LOC543496 (Phosphoglycerate kinase) in Triticum aestivum

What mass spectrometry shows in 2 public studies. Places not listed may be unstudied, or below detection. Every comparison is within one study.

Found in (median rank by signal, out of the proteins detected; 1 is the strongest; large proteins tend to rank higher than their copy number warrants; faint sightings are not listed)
root — rank 1000 of 6100 (1 study)
leaf — rank 1600 of 4100 (1 study)

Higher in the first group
drought (20% PEG-6000, 8 days) vs control, in leaves of hydroponically grown wheat seedlings (cultivar Leningradskaya 6): 1.6× (n=3)